**Protein content of H22 hepatocarcinoma tumors grown in syngeneic mice (rows 1–248 of 10208)**

H22 is a mouse hepatocellular carcinoma cell line grown as tumors in immunocompetent mice of the matching strain. Whole tumors were lysed and analysed by label-free data-independent mass spectrometry, so the measurement covers tumor cells together with host stroma, vessels and infiltrating immune cells.

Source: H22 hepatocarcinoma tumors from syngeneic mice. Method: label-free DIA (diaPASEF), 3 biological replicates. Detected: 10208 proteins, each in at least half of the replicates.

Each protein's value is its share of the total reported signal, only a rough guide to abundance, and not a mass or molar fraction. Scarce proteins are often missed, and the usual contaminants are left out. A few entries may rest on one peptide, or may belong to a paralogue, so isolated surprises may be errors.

gene_name	protein_name	share (ppm)
H4c1	Histone H4	31000
Alb	Albumin	29000
Acta2	Actin, aortic smooth muscle	19000
Hist1h2af	Histone H2A type 1-F	15000
Anxa5	Annexin A5	12000
H3c2	Histone H3.2	9400
Actb	Actin, cytoplasmic 1	8300
Gapdh	Glyceraldehyde-3-phosphate dehydrogenase	7700
Rps27a	Ubiquitin-ribosomal protein eS31 fusion protein	6800
Hsp90ab1	Heat shock protein HSP 90-beta	5900
Hspa1b	Heat shock 70 kDa protein 1B	5800
Hspa8	Heat shock cognate 71 kDa protein	5500
Pgk1	Phosphoglycerate kinase 1	5500
Tf	Serotransferrin	5400
Tubb4b	Tubulin beta-4B chain	5100
Anxa2	Annexin A2	5100
Lgals1	Galectin-1	4800
Mdh2	Malate dehydrogenase, mitochondrial	4700
Aldoa	Fructose-bisphosphate aldolase A	4200
Tuba1b	Tubulin alpha-1B chain	4100
Hbb-b1	Hemoglobin subunit beta-1	3900
Eef1a1	Elongation factor 1-alpha 1	3800
Txn	Thioredoxin	3800
Pkm	Pyruvate kinase PKM	3700
Tpm3	Tropomyosin alpha-3 chain	3700
S100a6	Protein S100-A6	3700
Ppia	Peptidyl-prolyl cis-trans isomerase A	3600
Hba	Hemoglobin subunit alpha	3600
Serpina1b	Alpha-1-antitrypsin 1-2	3600
Ldha	L-lactate dehydrogenase A chain	3500
Atp5f1b	ATP synthase F(1) complex catalytic subunit beta, mitochondrial	3500
Pdia3	Protein disulfide-isomerase A3	3200
H2bc7	Histone H2B type 1-F/J/L	3200
Slc25a3	Solute carrier family 25 member 3	2900
Slc3a2	Amino acid transporter heavy chain SLC3A2	2900
Vim	Vimentin	2800
Anxa1	Annexin A1	2700
Slc25a5	ADP/ATP translocase 2	2700
Hpx	Hemopexin	2700
Slc2a3	Solute carrier family 2, facilitated glucose transporter member 3	2700
Hsp90b1	Endoplasmin	2600
Mif	Macrophage migration inhibitory factor	2500
Ckb	Creatine kinase B-type	2500
Vdac2	Non-selective voltage-gated ion channel VDAC2	2400
Rdx	Radixin	2400
Phb1	Prohibitin 1	2400
Actn1	Alpha-actinin-1	2300
Ywhaz	14-3-3 protein zeta/delta	2300
S100a10	Protein S100-A10	2300
Apoa1	Apolipoprotein A-I	2300
Myh9	Myosin-9	2300
Eef2	Elongation factor 2	2300
Vcp	Transitional endoplasmic reticulum ATPase	2200
Eno1	Alpha-enolase	2200
Atp5f1a	ATP synthase F(1) complex subunit alpha, mitochondrial	2200
Rack1	Small ribosomal subunit protein RACK1	2200
Hspd1	60 kDa heat shock protein, mitochondrial	2200
Hspe1	10 kDa heat shock protein, mitochondrial	2200
Phb2	Prohibitin-2	2200
Rpl4	Large ribosomal subunit protein uL4	2100
Cfl1	Cofilin-1	2100
Hnrnpk	Heterogeneous nuclear ribonucleoprotein K	2100
Got2	Aspartate aminotransferase, mitochondrial	2100
Hsp90aa1	Heat shock protein HSP 90-alpha	2000
Tubb2a	Tubulin beta-2A chain	2000
Myl6	Myosin light polypeptide 6	1900
Hspa5	Endoplasmic reticulum chaperone BiP	1900
Tpi1	Triosephosphate isomerase	1900
Capg	Macrophage-capping protein	1900
Calr	Calreticulin	1800
Sub1	Activated RNA polymerase II transcriptional coactivator p15	1800
Serpina3k	Serine protease inhibitor A3K	1800
Ywhab	14-3-3 protein beta/alpha	1800
Tagln2	Transgelin-2	1800
Rps25	Small ribosomal subunit protein eS25	1800
Rps3	Small ribosomal subunit protein uS3	1800
Pcbp1	Poly(rC)-binding protein 1	1800
Ddx17	Probable ATP-dependent RNA helicase DDX17	1800
Rtn4	Reticulon-4	1800
Arhgdia	Rho GDP-dissociation inhibitor 1	1700
Eef1g	Elongation factor 1-gamma	1600
Lmna	Prelamin-A/C	1600
Rpl7	Large ribosomal subunit protein uL30	1600
Rplp0	Large ribosomal subunit protein uL10	1600
Ngp	Neutrophilic granule protein	1600
Lcp1	Plastin-2	1600
Cox4i1	Cytochrome c oxidase subunit 4 isoform 1, mitochondrial	1600
Cct3	T-complex protein 1 subunit gamma	1600
Set	Protein SET	1600
Pfn1	Profilin-1	1500
S100a9	Protein S100-A9	1500
Pabpc1	Polyadenylate-binding protein 1	1500
Hnrnpa2b1	Heterogeneous nuclear ribonucleoproteins A2/B1	1500
Ran	GTP-binding nuclear protein Ran	1500
Hnrnpu	Heterogeneous nuclear ribonucleoprotein U	1500
Ncl	Nucleolin	1500
Tcp1	T-complex protein 1 subunit alpha	1500
Rpl30	Large ribosomal subunit protein eL30	1400
P4hb	Protein disulfide-isomerase	1400
Rpsa	Small ribosomal subunit protein uS2	1400
Gsn	Gelsolin	1400
Rpl11	Large ribosomal subunit protein uL5	1400
Eef1d	Elongation factor 1-delta	1400
Nme2	Nucleoside diphosphate kinase B	1400
Cct8	T-complex protein 1 subunit theta	1400
Hnrnpab	Heterogeneous nuclear ribonucleoprotein A/B	1400
Npm1	Nucleophosmin	1400
Pebp1	Phosphatidylethanolamine-binding protein 1	1400
Rpl8	Large ribosomal subunit protein uL2	1300
Hspa9	Stress-70 protein, mitochondrial	1300
Myl6b	Myosin light chain 6B	1300
Ywhae	14-3-3 protein epsilon	1300
Pzp	Pregnancy zone protein	1300
Rps9	Small ribosomal subunit protein uS4	1300
Pcbp2	Poly(rC)-binding protein 2	1300
Cct7	T-complex protein 1 subunit eta	1300
Rps5	Small ribosomal subunit protein uS7	1300
Rps16	Small ribosomal subunit protein uS9	1300
Myl12b	Myosin regulatory light chain 12B	1300
Ywhag	14-3-3 protein gamma	1300
Stip1	Stress-induced-phosphoprotein 1	1300
Rps6	Small ribosomal subunit protein eS6	1200
Pdia6	Protein disulfide-isomerase A6	1200
Ywhaq	14-3-3 protein theta	1200
Gsto1	Glutathione S-transferase omega-1	1200
Gck	Hexokinase-4	1200
Myh10	Myosin-10	1200
H1-3	Histone H1.3	1200
Cltc	Clathrin heavy chain 1	1200
Rps14	Small ribosomal subunit protein uS11	1200
Tpm2	Tropomyosin beta chain	1200
Mdh1	Malate dehydrogenase, cytoplasmic	1200
Rpl18	Large ribosomal subunit protein eL18	1200
Hnrnpa3	Heterogeneous nuclear ribonucleoprotein A3	1200
Vdac1	Non-selective voltage-gated ion channel VDAC1	1200
Anxa4	Annexin A4	1200
Rps12	Small ribosomal subunit protein eS12	1200
Cs	Citrate synthase, mitochondrial	1200
Psma7	Proteasome subunit alpha type-7	1100
Cycs	Cytochrome c, somatic	1100
Gpi	Glucose-6-phosphate isomerase	1100
Srsf1	Serine/arginine-rich splicing factor 1	1100
Prdx5	Peroxiredoxin-5, mitochondrial	1100
Pgam1	Phosphoglycerate mutase 1	1100
Rpl23a	Large ribosomal subunit protein uL23	1100
Actr3	Actin-related protein 3	1100
Eef1b	Elongation factor 1-beta	1100
Cct4	T-complex protein 1 subunit delta	1100
Ppib	Peptidyl-prolyl cis-trans isomerase B	1100
Pfkp	ATP-dependent 6-phosphofructokinase, platelet type	1100
Eif4a1	Eukaryotic initiation factor 4A-I	1100
Rps3a	Small ribosomal subunit protein eS1	1000
Uqcrc1	Cytochrome b-c1 complex subunit 1, mitochondrial	1000
Nap1l1	Nucleosome assembly protein 1-like 1	1000
Rps8	Small ribosomal subunit protein eS8	1000
Anxa3	Annexin A3	1000
Rplp2	Large ribosomal subunit protein P2	1000
C3	Complement C3	1000
Rpl22	Large ribosomal subunit protein eL22	1000
Rab7a	Ras-related protein Rab-7a	1000
Gnb1	Guanine nucleotide-binding protein G(I)/G(S)/G(T) subunit beta-1	1000
Slc25a4	ADP/ATP translocase 1	990
Rps19	Small ribosomal subunit protein eS19	990
Tubb5	Tubulin beta-5 chain	990
Ftl1	Ferritin light chain 1	980
Rpl27a	Large ribosomal subunit protein uL15	980
Rpl31	Large ribosomal subunit protein eL31	980
Apoa2	Apolipoprotein A-II	980
Mtco2	Cytochrome c oxidase subunit 2	970
Tbr1	T-box brain protein 1	970
Myh11	Myosin-11	950
Cox5a	Cytochrome c oxidase subunit 5A, mitochondrial	950
Ganab	Neutral alpha-glucosidase AB	950
Eftud2	116 kDa U5 small nuclear ribonucleoprotein component	940
Psme1	Proteasome activator complex subunit 1	940
Arpc4	Actin-related protein 2/3 complex subunit 4	930
Canx	Calnexin	920
Cct6a	T-complex protein 1 subunit zeta	920
Rps4x	Small ribosomal subunit protein eS4	920
Ptbp1	Polypyrimidine tract-binding protein 1	920
Rpl7a	Large ribosomal subunit protein eL8	920
Bsg	Basigin	920
Psmd8	26S proteasome non-ATPase regulatory subunit 8	920
Sdha	Succinate dehydrogenase [ubiquinone] flavoprotein subunit, mitochondrial	910
Mpo	Myeloperoxidase	900
Ighg1	Ig gamma-1 chain C region secreted form	890
Rpl6	Large ribosomal subunit protein eL6	890
Msn	Moesin	890
Clic1	Chloride intracellular channel protein 1	880
Ddost	Dolichyl-diphosphooligosaccharide--protein glycosyltransferase 48 kDa subunit	880
Kif5b	Kinesin-1 heavy chain	870
Serpina3n	Serine protease inhibitor A3N	870
Rps7	Small ribosomal subunit protein eS7	870
Rps18	Small ribosomal subunit protein uS13	870
Col12a1	Collagen alpha-1(XII) chain	870
Sdhb	Succinate dehydrogenase [ubiquinone] iron-sulfur subunit, mitochondrial	860
Dlat	Dihydrolipoyllysine-residue acetyltransferase component of pyruvate dehydrogenase complex, mitochondrial	860
Vars1	Valine--tRNA ligase	850
Hnrnpc	Heterogeneous nuclear ribonucleoproteins C1/C2	850
Lrrc59	Leucine-rich repeat-containing protein 59	850
Arf1	ADP-ribosylation factor 1	840
Fus	RNA-binding protein FUS	840
Idh3a	Isocitrate dehydrogenase [NAD] subunit alpha, mitochondrial	830
Rpl12	Large ribosomal subunit protein uL11	830
Rps21	Small ribosomal subunit protein eS21	830
Rpl10	Large ribosomal subunit protein uL16	830
Rpl19	Large ribosomal subunit protein eL19	830
Iqgap1	Ras GTPase-activating-like protein IQGAP1	820
Snrpg	Small nuclear ribonucleoprotein G	820
Tpm1	Tropomyosin alpha-1 chain	820
Flnb	Filamin-B	810
Naca	Nascent polypeptide-associated complex subunit alpha, muscle-specific form	810
Cyc1	Cytochrome c1, heme protein, mitochondrial	810
Prdx6	Peroxiredoxin-6	810
Serpinh1	Serpin H1	800
Prdx2	Peroxiredoxin-2	800
Atp1a1	Sodium/potassium-transporting ATPase subunit alpha-1	800
Ahcy	Adenosylhomocysteinase	800
Prdx3	Thioredoxin-dependent peroxide reductase, mitochondrial	790
Psma6	Proteasome subunit alpha type-6	790
Esd	S-formylglutathione hydrolase	790
Rpl5	Large ribosomal subunit protein uL18	790
Rpl15	Large ribosomal subunit protein eL15	780
Gnai2	Guanine nucleotide-binding protein G(i) subunit alpha-2	780
Cct2	T-complex protein 1 subunit beta	780
Fgb	Fibrinogen beta chain	780
Calu	Calumenin	770
Ehd2	EH domain-containing protein 2	770
Atp5pd	ATP synthase peripheral stalk subunit d, mitochondrial	770
Aldh2	Aldehyde dehydrogenase, mitochondrial	770
Plg	Plasminogen	760
Ezr	Ezrin	760
Gc	Vitamin D-binding protein	760
Tpm4	Tropomyosin alpha-4 chain	760
Itgb1	Integrin beta-1	760
Rpl14	Large ribosomal subunit protein eL14	750
Acadl	Long-chain specific acyl-CoA dehydrogenase, mitochondrial	750
Nemf	Ribosome quality control complex subunit NEMF	750
Rps10	Small ribosomal subunit protein eS10	740
Lmnb1	Lamin-B1	740
Slc2a1	Solute carrier family 2, facilitated glucose transporter member 1	740
Uqcrc2	Cytochrome b-c1 complex subunit 2, mitochondrial	730
Hnrnpl	Heterogeneous nuclear ribonucleoprotein L	720
Tnc	Tenascin	710
Anxa11	Annexin A11	710
Atp5f1d	ATP synthase F(1) complex subunit delta, mitochondrial	710
Pa2g4	Proliferation-associated protein 2G4	710
Rac1	Ras-related C3 botulinum toxin substrate 1	710

Albumin, serotransferrin, alpha-1-antitrypsin and hemopexin rank highly; these are hepatocyte secretory products but are also abundant in plasma, so blood in the tumor contributes to them, as it does to the hemoglobin chains. Histones, glycolytic enzymes such as phosphoglycerate kinase and aldolase, and the glucose transporter GLUT3 are also prominent.